## Neurospora crassa NCU04606 (Pre-mRNA splicing factor, variant) [V5IL21]

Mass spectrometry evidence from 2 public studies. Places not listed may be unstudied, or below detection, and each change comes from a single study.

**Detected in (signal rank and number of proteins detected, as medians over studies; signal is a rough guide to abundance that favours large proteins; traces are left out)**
conidia | rank 860 of 3600 (1 study)
mycelium | rank 1100 of 3600 (1 study)
cultured cells | rank 1700 of 3600 (1 study)